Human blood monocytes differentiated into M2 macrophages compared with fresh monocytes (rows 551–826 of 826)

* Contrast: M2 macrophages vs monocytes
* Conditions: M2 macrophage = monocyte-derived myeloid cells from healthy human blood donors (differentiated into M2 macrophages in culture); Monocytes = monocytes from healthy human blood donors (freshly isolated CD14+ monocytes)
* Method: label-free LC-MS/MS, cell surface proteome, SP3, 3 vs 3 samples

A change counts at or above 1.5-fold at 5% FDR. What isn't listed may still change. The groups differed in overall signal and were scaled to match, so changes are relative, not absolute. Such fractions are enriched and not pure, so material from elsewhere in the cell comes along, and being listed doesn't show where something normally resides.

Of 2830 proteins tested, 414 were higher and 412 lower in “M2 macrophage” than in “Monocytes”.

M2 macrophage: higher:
* ATP6V1E1 V-type proton ATPase subunit E 1 [2.3x, 3/3 agree]
* CDC37 Hsp90 co-chaperone Cdc37 [2.3x, 3/3 agree]
* CERT1 Ceramide transfer protein [2.3x, 3/3 agree]
* ATP2B1 Plasma membrane calcium-transporting ATPase 1 [2.2x, 3/3 agree]
* SERPINH1 Serpin H1 [2.2x, 3/3 agree]
* GIGYF2 GRB10-interacting GYF protein 2 [2.2x, 3/3 agree]
* PARP4 Protein mono-ADP-ribosyltransferase PARP4 [2.2x, 3/3 agree]
* VAC14 Protein VAC14 homolog [2.2x, 3/3 agree]
* HLA-C HLA class I histocompatibility antigen, C alpha chain [2.2x, 3/3 agree]
* RAB18 Ras-related protein Rab-18 [2.2x, 3/3 agree]
* AMPD2 AMP deaminase 2 [2.2x, 3/3 agree]
* ATXN2L Ataxin-2-like protein [2.2x, 3/3 agree]
* CD2AP CD2-associated protein [2.2x, 3/3 agree]
* CHP1 Calcineurin B homologous protein 1 [2.2x, 3/3 agree]
* PPP1R18 Phostensin [2.2x, 3/3 agree]
* VTI1B Vesicle transport through interaction with t-SNAREs homolog 1B [2.2x, 3/3 agree]
* FUBP3 Far upstream element-binding protein 3 [2.1x, 3/3 agree]
* TCIRG1 V-type proton ATPase 116 kDa subunit a 3 [2.1x, 3/3 agree]
* ADA Adenosine deaminase [2.1x, 3/3 agree]
* STAT1 Signal transducer and activator of transcription 1-alpha/beta [2.1x, 3/3 agree]
* GNA13 Guanine nucleotide-binding protein subunit alpha-13 [2.1x, 3/3 agree]
* ABCE1 ATP-binding cassette sub-family E member 1 [2.1x, 3/3 agree]
* EEA1 Early endosome antigen 1 [2.1x, 3/3 agree]
* SNX12 Sorting nexin-12 [2.1x, 3/3 agree]
* PNPO Pyridoxine-5'-phosphate oxidase [2.1x, 3/3 agree]
* HSPE1 10 kDa heat shock protein, mitochondrial [2.1x, 3/3 agree]
* TPD52L2 Tumor protein D54 [2.1x, 3/3 agree]
* EPB41L3 Erythrocyte membrane protein band 4.1 like 3 [2.1x, 3/3 agree]
* FAHD2A/FAHD2B Oxaloacetate tautomerase FAHD2A, mitochondrial [2x, 3/3 agree]
* MAT2A S-adenosylmethionine synthase isoform type-2 [2x, 3/3 agree]
* CSDE1 Cold shock domain-containing protein E1 [2x, 3/3 agree]
* SBDS Ribosome maturation protein SBDS [2x, 3/3 agree]
* NSFL1C NSFL1 cofactor p47 [2x, 3/3 agree]
* EIF4B Eukaryotic translation initiation factor 4B [2x, 3/3 agree]
* RRBP1 Ribosome-binding protein 1 [2x, 3/3 agree]
* HTT Huntingtin [2x, 3/3 agree]
* COLGALT1 Procollagen galactosyltransferase 1 [2x, 3/3 agree]
* GDI1 Rab GDP dissociation inhibitor alpha [2x, 3/3 agree]
* CAPRIN1 Caprin-1 [2x, 3/3 agree]
* DNAJC3 DnaJ homolog subfamily C member 3 [2x, 3/3 agree]
* ETF1 Eukaryotic peptide chain release factor subunit 1 [2x, 3/3 agree]
* HIBADH 3-hydroxyisobutyrate dehydrogenase, mitochondrial [2x, 3/3 agree]
* ACAA2 3-ketoacyl-CoA thiolase, mitochondrial [2x, 3/3 agree]
* ATP6V0D1 V-type proton ATPase subunit d 1 [2x, 3/3 agree]
* HSPA9 Stress-70 protein, mitochondrial [2x, 3/3 agree]
* VDAC2 Non-selective voltage-gated ion channel VDAC2 [2x, 3/3 agree]
* AP2A2 AP-2 complex subunit alpha-2 [2x, 3/3 agree]
* LTA4H Leukotriene A-4 hydrolase [1.9x, 3/3 agree]
* TBC1D2 TBC1 domain family member 2A [1.9x, 3/3 agree]
* ANXA4 Annexin A4 [1.9x, 3/3 agree]
* LSP1 Lymphocyte-specific protein 1 [1.9x, 3/3 agree]
* ARL8A ADP-ribosylation factor-like protein 8A [1.9x, 3/3 agree]
* CLCN7 H(+)/Cl(-) exchange transporter 7 [1.9x, 3/3 agree]
* RAB7A Ras-related protein Rab-7a [1.9x, 3/3 agree]
* AHNAK Neuroblast differentiation-associated protein AHNAK [1.9x, 3/3 agree]
* ZFYVE26 Zinc finger FYVE domain-containing protein 26 [1.9x, 3/3 agree]
* B2M Beta-2-microglobulin [1.9x, 3/3 agree]
* CDS2 Phosphatidate cytidylyltransferase 2 [1.9x, 3/3 agree]
* HMOX2 Heme oxygenase 2 [1.9x, 3/3 agree]
* PEPD Xaa-Pro dipeptidase [1.9x, 3/3 agree]
* ATP13A1 Endoplasmic reticulum transmembrane helix translocase [1.9x, 3/3 agree]
* EIF4G1 Eukaryotic translation initiation factor 4 gamma 1 [1.9x, 3/3 agree]
* ATP6V1A V-type proton ATPase catalytic subunit A [1.9x, 3/3 agree]
* EIF5B Eukaryotic translation initiation factor 5B [1.9x, 3/3 agree]
* RPL18 Large ribosomal subunit protein eL18 [1.9x, 3/3 agree]
* VPS4A Vacuolar protein sorting-associated protein 4A [1.9x, 3/3 agree]
* OXA1L Mitochondrial inner membrane protein OXA1L [1.9x, 3/3 agree]
* CTSH Pro-cathepsin H [1.9x, 3/3 agree]
* ALDH3A2 Aldehyde dehydrogenase family 3 member A2 [1.9x, 3/3 agree]
* PMM2 Phosphomannomutase 2 [1.9x, 3/3 agree]
* NECAP2 Adaptin ear-binding coat-associated protein 2 [1.9x, 3/3 agree]
* MESD LRP chaperone MESD [1.9x, 3/3 agree]
* ABCF3 ATP-binding cassette sub-family F member 3 [1.8x, 3/3 agree]
* SYNGR2 Synaptogyrin-2 [1.8x, 3/3 agree]
* PHPT1 14 kDa phosphohistidine phosphatase [1.8x, 3/3 agree]
* EIF4G2 Eukaryotic translation initiation factor 4 gamma 2 [1.8x, 3/3 agree]
* VAPB Vesicle-associated membrane protein-associated protein B/C [1.8x, 3/3 agree]
* ATP6V1C1 V-type proton ATPase subunit C 1 [1.8x, 3/3 agree]
* S100A6 Protein S100-A6 [1.8x, 3/3 agree]
* CLIC4 Chloride intracellular channel protein 4 [1.8x, 3/3 agree]
* RAB3GAP1 Rab3 GTPase-activating protein catalytic subunit [1.8x, 3/3 agree]
* HSPA4 Heat shock 70 kDa protein 4 [1.8x, 3/3 agree]
* NOP2 28S rRNA (cytosine(4447)-C(5))-methyltransferase [1.8x, 3/3 agree]
* M6PR Cation-dependent mannose-6-phosphate receptor [1.8x, 3/3 agree]
* PDHX Pyruvate dehydrogenase protein X component, mitochondrial [1.8x, 3/3 agree]
* HEXB Beta-hexosaminidase subunit beta [1.8x, 3/3 agree]
* CALR Calreticulin [1.8x, 3/3 agree]
* TOM1 Target of Myb1 membrane trafficking protein [1.8x, 3/3 agree]
* IDE Insulin-degrading enzyme [1.8x, 3/3 agree]
* ZC3HAV1 Zinc finger CCCH-type antiviral protein 1 [1.8x, 3/3 agree]
* RPS20 Small ribosomal subunit protein uS10 [1.8x, 3/3 agree]
* RPS12 Small ribosomal subunit protein eS12 [1.8x, 3/3 agree]
* EDF1 Endothelial differentiation-related factor 1 [1.8x, 3/3 agree]
* CARS2 Probable cysteine--tRNA ligase, mitochondrial [1.8x, 3/3 agree]
* NCKAP1L Nck-associated protein 1-like [1.8x, 3/3 agree]
* G3BP1 Ras GTPase-activating protein-binding protein 1 [1.8x, 3/3 agree]
* FLNA Filamin-A [1.7x, 3/3 agree]
* ALDH9A1 4-trimethylaminobutyraldehyde dehydrogenase [1.7x, 3/3 agree]
* USO1 General vesicular transport factor p115 [1.7x, 3/3 agree]
* CBR1 Carbonyl reductase [NADPH] 1 [1.7x, 3/3 agree]
* SCP2 Sterol carrier protein 2 [1.7x, 3/3 agree]
* RPL18A Large ribosomal subunit protein eL20 [1.7x, 3/3 agree]
* EIF2A Eukaryotic translation initiation factor 2A [1.7x, 3/3 agree]
* ATP6V1H V-type proton ATPase subunit H [1.7x, 3/3 agree]
* AIFM1 Apoptosis-inducing factor 1, mitochondrial [1.7x, 3/3 agree]
* PACSIN2 Protein kinase C and casein kinase substrate in neurons protein 2 [1.7x, 3/3 agree]
* FAM120A Constitutive coactivator of PPAR-gamma-like protein 1 [1.7x, 3/3 agree]
* CACYBP Calcyclin-binding protein [1.7x, 3/3 agree]
* CYFIP1 Cytoplasmic FMR1-interacting protein 1 [1.7x, 3/3 agree]
* MVP Major vault protein [1.7x, 3/3 agree]
* PCYOX1 Prenylcysteine oxidase 1 [1.7x, 3/3 agree]
* PTPN12 Tyrosine-protein phosphatase non-receptor type 12 [1.7x, 3/3 agree]
* FKBP1A Peptidyl-prolyl cis-trans isomerase FKBP1A [1.7x, 3/3 agree]
* HK3 Hexokinase-3 [1.6x, 3/3 agree]
* LONP1 Lon protease homolog, mitochondrial [1.6x, 3/3 agree]
* SNX2 Sorting nexin-2 [1.6x, 3/3 agree]
* RTN4 Reticulon-4 [1.6x, 3/3 agree]
* TMEM43 Transmembrane protein 43 [1.6x, 3/3 agree]
* GCN1 Stalled ribosome sensor GCN1 [1.6x, 3/3 agree]
* NSF Vesicle-fusing ATPase [1.6x, 3/3 agree]
* HSPA8 Heat shock cognate 71 kDa protein [1.6x, 3/3 agree]
* ATG7 Ubiquitin-like modifier-activating enzyme ATG7 [1.6x, 3/3 agree]
* WDR1 WD repeat-containing protein 1 [1.6x, 3/3 agree]
* WARS1 Tryptophan--tRNA ligase, cytoplasmic [1.6x, 3/3 agree]
* YARS1 Tyrosine--tRNA ligase, cytoplasmic [1.6x, 3/3 agree]
* PDXK Pyridoxal kinase [1.6x, 3/3 agree]
* PDIA3 Protein disulfide-isomerase A3 [1.6x, 3/3 agree]
* ATP5PD ATP synthase peripheral stalk subunit d, mitochondrial [1.6x, 3/3 agree]
* ATP6V1B2 V-type proton ATPase subunit B, brain isoform [1.6x, 3/3 agree]
* ACSL3 Fatty acid CoA ligase Acsl3 [1.6x, 3/3 agree]
* HSP90AB1 Heat shock protein HSP 90-beta [1.6x, 3/3 agree]
* FERMT3 Fermitin family homolog 3 [1.6x, 3/3 agree]
* CPT2 Carnitine O-palmitoyltransferase 2, mitochondrial [1.6x, 3/3 agree]
* ACTN1 Alpha-actinin-1 [1.5x, 3/3 agree]
* PDIA4 Protein disulfide-isomerase A4 [1.5x, 3/3 agree]
* RPL27A Large ribosomal subunit protein uL15 [1.5x, 3/3 agree]
* ANXA5 Annexin A5 [1.5x, 3/3 agree]
* SEPTIN9 Septin-9 [1.5x, 3/3 agree]
* HADHB Trifunctional enzyme subunit beta, mitochondrial [1.5x, 3/3 agree]

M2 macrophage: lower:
* YWHAB 14-3-3 protein beta/alpha [2.1x, 3/3 agree]
* TNFAIP2 Tumor necrosis factor alpha-induced protein 2 [2.1x, 3/3 agree]
* TLR8 Toll-like receptor 8 [2.1x, 3/3 agree]
* HNRNPF Heterogeneous nuclear ribonucleoprotein F [2.1x, 3/3 agree]
* MBD2 Methyl-CpG-binding domain protein 2 [2.1x, 3/3 agree]
* XRCC5 X-ray repair cross-complementing protein 5 [2.1x, 3/3 agree]
* CPSF7 Cleavage and polyadenylation specificity factor subunit 7 [2x, 3/3 agree]
* ARHGAP1 Rho GTPase-activating protein 1 [2x, 3/3 agree]
* FMNL1 Formin-like protein 1 [2x, 3/3 agree]
* ARHGDIB Rho GDP-dissociation inhibitor 2 [2x, 3/3 agree]
* MAP2K3 Dual specificity mitogen-activated protein kinase kinase 3 [2x, 3/3 agree]
* EIF4A3 Eukaryotic initiation factor 4A-III [2x, 3/3 agree]
* PPP1R8 Nuclear inhibitor of protein phosphatase 1 [2x, 3/3 agree]
* ATXN10 Ataxin-10 [2x, 3/3 agree]
* H1-2 Histone H1.2 [2x, 3/3 agree]
* PRKDC DNA-dependent protein kinase catalytic subunit [2x, 3/3 agree]
* SPECC1 Cytospin-B [2x, 3/3 agree]
* TKT Transketolase [2x, 3/3 agree]
* SIPA1 Signal-induced proliferation-associated protein 1 [2x, 3/3 agree]
* SMU1 WD40 repeat-containing protein SMU1 [2x, 3/3 agree]
* SRRT Serrate RNA effector molecule homolog [2x, 3/3 agree]
* MYO1F Unconventional myosin-If [2x, 3/3 agree]
* STK26 Serine/threonine-protein kinase 26 [2x, 3/3 agree]
* INPP5D Phosphatidylinositol 3,4,5-trisphosphate 5-phosphatase 1 [2x, 3/3 agree]
* ECPAS Proteasome adapter and scaffold protein ECM29 [2x, 3/3 agree]
* MAGOHB Protein mago nashi homolog 2 [2x, 3/3 agree]
* IGF2BP2 Insulin-like growth factor 2 mRNA-binding protein 2 [2x, 3/3 agree]
* HSD17B11 Estradiol 17-beta-dehydrogenase 11 [2x, 3/3 agree]
* SRSF3 Serine/arginine-rich splicing factor 3 [2x, 3/3 agree]
* WTAP Pre-mRNA-splicing regulator WTAP [2x, 3/3 agree]
* ANP32A Acidic leucine-rich nuclear phosphoprotein 32 family member A [2x, 3/3 agree]
* FNBP1 Formin-binding protein 1 [2x, 3/3 agree]
* CD36 Platelet glycoprotein 4 [2x, 3/3 agree]
* SYK Tyrosine-protein kinase SYK [2x, 3/3 agree]
* ADAM10 Disintegrin and metalloproteinase domain-containing protein 10 [2x, 3/3 agree]
* SRRM1 Serine/arginine repetitive matrix protein 1 [2x, 3/3 agree]
* PTBP1 Polypyrimidine tract-binding protein 1 [2x, 3/3 agree]
* POLR2A DNA-directed RNA polymerase II subunit RPB1 [2x, 3/3 agree]
* SNW1 SNW domain-containing protein 1 [1.9x, 3/3 agree]
* COPG2 Coatomer subunit gamma-2 [1.9x, 3/3 agree]
* SSRP1 FACT complex subunit SSRP1 [1.9x, 3/3 agree]
* SRSF6 Serine/arginine-rich splicing factor 6 [1.9x, 3/3 agree]
* PRP4K Serine/threonine-protein kinase PRP4 homolog [1.9x, 3/3 agree]
* CYBA Cytochrome b-245 light chain [1.9x, 3/3 agree]
* PAF1 RNA polymerase II-associated factor 1 homolog [1.9x, 3/3 agree]
* HNRNPR Heterogeneous nuclear ribonucleoprotein R [1.9x, 3/3 agree]
* MRPL3 Large ribosomal subunit protein uL3m [1.9x, 3/3 agree]
* ABHD10 Palmitoyl-protein thioesterase ABHD10, mitochondrial [1.9x, 3/3 agree]
* RBM8A RNA-binding protein 8A [1.9x, 3/3 agree]
* MYO18A Unconventional myosin-XVIIIa [1.9x, 3/3 agree]
* ALDH4A1 Delta-1-pyrroline-5-carboxylate dehydrogenase, mitochondrial [1.9x, 3/3 agree]
* PGM1 Phosphoglucomutase-1 [1.9x, 3/3 agree]
* HCK Tyrosine-protein kinase HCK [1.9x, 3/3 agree]
* NELFA Negative elongation factor A [1.9x, 3/3 agree]
* RBMX RNA-binding motif protein, X chromosome [1.9x, 3/3 agree]
* ATM Serine-protein kinase ATM [1.9x, 3/3 agree]
* PRKCB Protein kinase C beta type [1.9x, 3/3 agree]
* NCF4 Neutrophil cytosol factor 4 [1.9x, 3/3 agree]
* YWHAH 14-3-3 protein eta [1.9x, 3/3 agree]
* ATP2A3 Sarcoplasmic/endoplasmic reticulum calcium ATPase 3 [1.9x, 3/3 agree]
* FTO Alpha-ketoglutarate-dependent dioxygenase FTO [1.9x, 3/3 agree]
* CYRIA CYFIP-related Rac1 interactor A [1.9x, 3/3 agree]
* CTBP1 C-terminal-binding protein 1 [1.9x, 3/3 agree]
* ACIN1 Apoptotic chromatin condensation inducer in the nucleus [1.9x, 3/3 agree]
* NONO Non-POU domain-containing octamer-binding protein [1.9x, 3/3 agree]
* HSD17B10 3-hydroxyacyl-CoA dehydrogenase type-2 [1.9x, 3/3 agree]
* LYN Tyrosine-protein kinase Lyn [1.9x, 3/3 agree]
* HNRNPH1 Heterogeneous nuclear ribonucleoprotein H [1.9x, 3/3 agree]
* SRSF1 Serine/arginine-rich splicing factor 1 [1.9x, 3/3 agree]
* EEFSEC Selenocysteine-specific elongation factor [1.9x, 3/3 agree]
* THOC6 THO complex subunit 6 [1.9x, 3/3 agree]
* TMEM14C Transmembrane protein 14C [1.9x, 3/3 agree]
* NUP210 Nuclear pore membrane glycoprotein 210 [1.9x, 3/3 agree]
* PSPC1 Paraspeckle component 1 [1.9x, 3/3 agree]
* HNRNPA0 Heterogeneous nuclear ribonucleoprotein A0 [1.9x, 3/3 agree]
* RCC1 Regulator of chromosome condensation [1.8x, 3/3 agree]
* TOR1AIP1 Torsin-1A-interacting protein 1 [1.8x, 3/3 agree]
* PSMD7 26S proteasome non-ATPase regulatory subunit 7 [1.8x, 3/3 agree]
* RBM15 RNA-binding protein 15 [1.8x, 3/3 agree]
* CSK Tyrosine-protein kinase CSK [1.8x, 3/3 agree]
* RPA1 Replication protein A 70 kDa DNA-binding subunit [1.8x, 3/3 agree]
* SMARCA5 SWI/SNF-related matrix-associated actin-dependent regulator of chromatin subfamily A member 5 [1.8x, 3/3 agree]
* TCERG1 Transcription elongation regulator 1 [1.8x, 3/3 agree]
* STAT2 Signal transducer and activator of transcription 2 [1.8x, 3/3 agree]
* POLR2G DNA-directed RNA polymerase II subunit RPB7 [1.8x, 3/3 agree]
* KCTD12 BTB/POZ domain-containing protein KCTD12 [1.8x, 3/3 agree]
* NCL Nucleolin [1.8x, 3/3 agree]
* PSMA2 Proteasome subunit alpha type-2 [1.8x, 3/3 agree]
* DHX9 ATP-dependent RNA helicase A [1.8x, 3/3 agree]
* NDUFA13 NADH dehydrogenase [ubiquinone] 1 alpha subcomplex subunit 13 [1.8x, 3/3 agree]
* DOCK2 Dedicator of cytokinesis protein 2 [1.8x, 3/3 agree]
* DIMT1 Dimethyladenosine transferase [1.8x, 3/3 agree]
* CNPY3 Protein canopy homolog 3 [1.8x, 3/3 agree]
* NCBP1 Nuclear cap-binding protein subunit 1 [1.8x, 3/3 agree]
* PNN Pinin [1.8x, 3/3 agree]
* SNRNP200 U5 small nuclear ribonucleoprotein 200 kDa helicase [1.8x, 3/3 agree]
* PTPRJ Receptor-type tyrosine-protein phosphatase eta [1.8x, 3/3 agree]
* SUPT6H Transcription elongation factor SPT6 [1.8x, 3/3 agree]
* HNRNPA3 Heterogeneous nuclear ribonucleoprotein A3 [1.8x, 3/3 agree]
* GAPDH Glyceraldehyde-3-phosphate dehydrogenase [1.8x, 3/3 agree]
* LNPEP Leucyl-cystinyl aminopeptidase [1.7x, 3/3 agree]
* NDUFA5 NADH dehydrogenase [ubiquinone] 1 alpha subcomplex subunit 5 [1.7x, 3/3 agree]
* HNRNPL Heterogeneous nuclear ribonucleoprotein L [1.7x, 3/3 agree]
* LSM8 U6 snRNA-associated Sm-like protein LSm8 [1.7x, 3/3 agree]
* SF3B3 Splicing factor 3B subunit 3 [1.7x, 3/3 agree]
* SF3B1 Splicing factor 3B subunit 1 [1.7x, 3/3 agree]
* RBM3 RNA-binding protein 3 [1.7x, 3/3 agree]
* GLRX Glutaredoxin-1 [1.7x, 3/3 agree]
* SDHA Succinate dehydrogenase [ubiquinone] flavoprotein subunit, mitochondrial [1.7x, 3/3 agree]
* RPS6KA3 Ribosomal protein S6 kinase alpha-3 [1.7x, 3/3 agree]
* SNX27 Sorting nexin-27 [1.7x, 3/3 agree]
* HNRNPA2B1 Heterogeneous nuclear ribonucleoproteins A2/B1 [1.7x, 3/3 agree]
* RBM25 RNA-binding protein 25 [1.7x, 3/3 agree]
* RBBP4 Histone-binding protein RBBP4 [1.7x, 3/3 agree]
* DOCK11 Dedicator of cytokinesis protein 11 [1.7x, 3/3 agree]
* RAD50 DNA repair protein RAD50 [1.7x, 3/3 agree]
* PRPF8 Pre-mRNA-processing-splicing factor 8 [1.7x, 3/3 agree]
* YWHAE 14-3-3 protein epsilon [1.7x, 3/3 agree]
* TPR Nucleoprotein TPR [1.7x, 3/3 agree]
* STK10 Serine/threonine-protein kinase 10 [1.7x, 3/3 agree]
* APPL1 DCC-interacting protein 13-alpha [1.7x, 3/3 agree]
* PSME1 Proteasome activator complex subunit 1 [1.7x, 3/3 agree]
* RPS15 Small ribosomal subunit protein uS19 [1.6x, 3/3 agree]
* SF3A3 Splicing factor 3A subunit 3 [1.6x, 3/3 agree]
* SF3A1 Splicing factor 3A subunit 1 [1.6x, 3/3 agree]
* PTPA Serine/threonine-protein phosphatase 2A activator [1.6x, 3/3 agree]
* GNAI2 Guanine nucleotide-binding protein G(i) subunit alpha-2 [1.6x, 3/3 agree]
* IDH2 Isocitrate dehydrogenase [NADP], mitochondrial [1.6x, 3/3 agree]
* API5 Apoptosis inhibitor 5 [1.6x, 3/3 agree]
* DHX15 ATP-dependent RNA helicase DHX15 [1.6x, 3/3 agree]
* SRP14 Signal recognition particle 14 kDa protein [1.6x, 3/3 agree]
* FLOT2 Flotillin-2 [1.6x, 3/3 agree]
* EIF3B Eukaryotic translation initiation factor 3 subunit B [1.6x, 3/3 agree]
* SFPQ Splicing factor, proline- and glutamine-rich [1.6x, 3/3 agree]
* HNRNPM Heterogeneous nuclear ribonucleoprotein M [1.6x, 3/3 agree]
* TOP1 DNA topoisomerase 1 [1.6x, 3/3 agree]
* MYH9 Myosin-9 [1.5x, 3/3 agree]